# Fbxo6 (F-box only protein 6), Rattus norvegicus

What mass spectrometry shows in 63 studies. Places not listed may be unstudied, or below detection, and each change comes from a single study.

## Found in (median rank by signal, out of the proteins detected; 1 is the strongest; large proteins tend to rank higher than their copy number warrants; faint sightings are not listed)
- intestinal fluid; #230 of 480 (1 study)
- PC12 cells; #1100 of 3900 (1 study)
- bone marrow mesenchymal stromal cells; #1700 of 7300 (1 study)
- plantaris muscle; #680 of 1100 (1 study)
- glomerulus; #1600 of 6200 (1 study)
- left ventricle; #1800 of 5400 (1 study)
- NR8383 cells; #1900 of 6000 (1 study)
- thymus; #1600 of 3800 (1 study)
- prostate; #1600 of 3900 (1 study)
- right ventricle; #2000 of 5300 (1 study)
- left atrium; #2000 of 5600 (1 study)
- kidney; #1700 of 4000 (6 studies, 1500 to 4500)
- INS-1E cells; #2700 of 10000 (1 study)
- right atrium; #2200 of 5700 (1 study)
- kidney tubules; #2200 of 5900 (1 study)
- ovary; #1400 of 2400 (1 study)
- spinal cord; #2200 of 5500 (4 studies, 1900 to 4200)
- heart; #2000 of 4400 (7 studies, 820 to 2900)
- Sertoli cells; #2000 of 4400 (1 study)
- cerebral cortex; #1900 of 3900 (1 study)
- hippocampus; #2400 of 5600 (5 studies, 2100 to 3700)
- heart left ventricle; #1800 of 3300 (2 studies, 1500 to 2200)
- submandibular gland; #2200 of 4700 (1 study)
- liver; #2000 of 3900 (6 studies, 1000 to 5000)
- spermatocytes; #2200 of 4300 (1 study)
- lung; #2400 of 5100 (3 studies, 1300 to 2500)
- cardiomyocytes; #2400 of 4700 (2 studies, 2300 to 2500)
- testis; #1900 of 3000 (4 studies, 1500 to 2900)
- brain; #2200 of 3500 (5 studies, 1700 to 2400)
- spermatids; #2400 of 4200 (1 study)
- lateral septum; #2400 of 3800 (1 study)
- oligodendrocyte precursor cells; #2200 of 3400 (1 study)
- frontal cortex; #3100 of 5800 (2 studies, 2400 to 3800)
- cortical neurons; #2800 of 4700 (1 study)
- atrial cardiomyocytes; #2800 of 4400 (1 study)
- neurointermediate lobe of pituitary; #3600 of 7400 (2 studies, 3400 to 3900)
- INS-1 cells; #3100 of 5000 (1 study)
- primitive heart tube; #3900 of 7100 (1 study)
- nucleus accumbens; #3600 of 5900 (2 studies, 2800 to 4500)
- trigeminal ganglion; #3300 of 4800 (1 study)
- cultured neuronal cells; #3900 of 6300 (1 study)

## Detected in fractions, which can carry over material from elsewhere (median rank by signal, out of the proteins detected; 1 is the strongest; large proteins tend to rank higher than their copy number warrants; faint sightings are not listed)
- INS-1E cells, cytoplasm; #1700 of 6800 (1 study)
- INS-1E cells, nucleus; #2800 of 9300 (1 study)

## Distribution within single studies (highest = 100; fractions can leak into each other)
- fractions of INS-1E cells: cytoplasm 100, whole 53, nucleus 51, membranes 21

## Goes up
- membrane-enriched fraction of rat L6 myoblast cell line differentiated into myotubes; 7-day myotubes vs undifferentiated myoblasts: 1.5× (n=3)

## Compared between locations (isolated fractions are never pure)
- Rattus norvegicus INS-1E cells; membrane fraction vs total lysate: 3.1× lower (n=3)